## Interaction partners of truncated CHEK2 1100delC versus wild-type CHEK2 in etoposide-treated human MDA-MB-231 cells

CHEK2 is a checkpoint kinase that ATM activates after DNA double-strand breaks. 1100delC is a frameshift variant that truncates the protein within its kinase domain and is a well-known breast cancer risk allele. FLAG-tagged wild-type or 1100delC CHEK2 was expressed in MDA-MB-231 cells treated with etoposide, which induces double-strand breaks, and the proteins bound to each bait were purified with anti-FLAG beads and compared.

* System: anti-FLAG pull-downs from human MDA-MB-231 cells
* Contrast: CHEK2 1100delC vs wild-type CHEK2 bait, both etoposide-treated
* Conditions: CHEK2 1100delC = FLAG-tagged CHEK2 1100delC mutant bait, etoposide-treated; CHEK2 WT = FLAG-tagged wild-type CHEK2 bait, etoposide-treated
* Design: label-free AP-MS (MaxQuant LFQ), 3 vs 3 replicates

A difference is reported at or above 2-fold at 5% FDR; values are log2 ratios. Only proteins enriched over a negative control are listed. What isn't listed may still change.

Of 852 proteins tested, none was higher and 3 lower in “CHEK2 1100delC” than in “CHEK2 WT”.

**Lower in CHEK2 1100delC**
* CSNK2A1/CSNK2A3 [P68400]	-2.1, 3/3 agree, q=3e-05
* XRCC6 [P12956]	-2.1, 3/3 agree, q=0.001
* XRCC5 [P13010]	-1.1, 3/3 agree, q=0.006

The truncated bait pulls down less of the casein kinase 2 catalytic subunit, a known CHEK2 partner, and less of the Ku70/Ku80 DNA-end-binding heterodimer (XRCC6, XRCC5). The levels seen with the truncated bait resemble those of unrelated repair-protein baits, which is consistent with the mutant losing these associations. Ku is common background in pull-downs, so its drop may partly reflect less chromatin carried along with the mutant.